Large ribosomal subunit protein uL2 (RPL8), Equus caballus

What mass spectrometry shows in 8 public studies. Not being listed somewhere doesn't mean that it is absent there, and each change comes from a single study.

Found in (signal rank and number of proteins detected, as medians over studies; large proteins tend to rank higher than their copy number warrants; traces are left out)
- endometrium | no. 200 of 2000 (1 study)
- myofibroblasts | no. 540 of 3200 (1 study)
- right ventricle | no. 720 of 4600 (1 study)
- right atrium | no. 820 of 4800 (1 study)
- left ventricle | no. 800 of 4500 (1 study)
- articular cartilage | no. 660 of 3000 (1 study)
- dental pulp | no. 370 of 880 (1 study)
- left atrium | no. 940 of 3100 (3 studies, 660 to 2100)
- superficial digital flexor tendon | no. 1400 of 4600 (1 study)
- common digital extensor tendon | no. 1400 of 3800 (1 study)
- deep digital flexor tendon | no. 1600 of 3900 (1 study)